Metabolite changes in mouse macrophages 4 h after engulfing heat-killed Pseudomonas aeruginosa, negative-ion LC-MS

Mouse macrophages derived from bone marrow with M-CSF were exposed to heat-killed Pseudomonas aeruginosa, an opportunistic Gram-negative pathogen. The bacteria had been grown on 13C-labelled glucose before killing. Non-ingested bacteria were removed after 5 minutes, and metabolites were extracted 4 hours later and compared with those of untreated macrophages.

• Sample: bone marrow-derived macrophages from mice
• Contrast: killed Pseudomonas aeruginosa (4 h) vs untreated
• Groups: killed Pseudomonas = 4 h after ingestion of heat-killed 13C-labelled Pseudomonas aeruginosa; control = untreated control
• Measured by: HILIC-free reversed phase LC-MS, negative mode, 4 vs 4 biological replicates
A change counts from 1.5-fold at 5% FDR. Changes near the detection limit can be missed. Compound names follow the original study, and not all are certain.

Of 83 compounds tested, 6 were higher and 8 lower in “killed Pseudomonas” than in “control”.

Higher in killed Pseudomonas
name	fold change
Itaconic acid	17x
PRPP	2.7x
Succinic acid	2.5x
Glyceraldehyde 3-phosphate or Dihydroxyacetone phosphate	2.5x
gamma-Oxalocrotonic acid	2x
EPA	1.7x

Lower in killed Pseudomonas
name	fold change
Glutathione disulfide	5.7x
Phosphocreatine	4.8x
S-Glutathionylcysteine	3.2x
Taurine	2.6x
Phosphoethanolamine	2.4x
Inosine	1.9x
N-Acetylneuraminic acid	1.8x
N-Glycolylneuraminic acid	1.8x

Itaconic acid is the strongest increase, with succinic acid also up, in line with inflammatory activation of the TCA cycle. Glutathione disulfide, S-glutathionylcysteine and phosphocreatine fall several-fold.